Saccharomyces cerevisiae VMA22 Vacuolar ATPase assembly protein VMA22

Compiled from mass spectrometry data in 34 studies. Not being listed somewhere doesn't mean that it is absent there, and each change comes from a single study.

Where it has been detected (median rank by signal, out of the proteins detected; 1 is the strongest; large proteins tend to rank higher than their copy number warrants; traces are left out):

  cultured cells | #1900 of 3600 (33 studies, middle half 1700 to 2200)

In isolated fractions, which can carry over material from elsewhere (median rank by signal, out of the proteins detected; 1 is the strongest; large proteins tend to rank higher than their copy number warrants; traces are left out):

  cultured cells, 6,000 g pellet | #910 of 4000 (1 study)

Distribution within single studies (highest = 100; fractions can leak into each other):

  fractions of cultured cells: ER membranes, Rtn1 immunoisolation 100, crude membranes 12, whole 8, carbonate-washed membranes 7
  fractions of cultured cells: 6,000 g pellet 100, 3,000 g pellet 54, 1,000 g pellet 53, 12,000 g pellet 49, down to cytosol 3

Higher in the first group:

  Saccharomyces cerevisiae chemostat cultures at dilution rate 0.2 per hour | nitrogen limitation (C/N 30) vs carbon limitation | 1.4-fold (n=2)
  Saccharomyces cerevisiae chemostat cultures at dilution rate 0.2 per hour | nitrogen limitation (C/N 50) vs carbon limitation | 1.8-fold (n=2)
  Saccharomyces cerevisiae chemostat cultures at dilution rate 0.2 per hour | nitrogen limitation (C/N 115) vs carbon limitation | 2.1-fold (n=2)

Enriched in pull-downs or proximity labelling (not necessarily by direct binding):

  anti-ALFA pull-downs from Saccharomyces cerevisiae cells | ALFA-tagged Lcb1 pull-down vs untagged control pull-down | 3.2-fold (n=3)
  anti-ALFA pull-downs from Saccharomyces cerevisiae cells | ALFA-tagged Lcb1 lacking transmembrane helix 1 pull-down vs untagged control pull-down | 2.1-fold (n=3)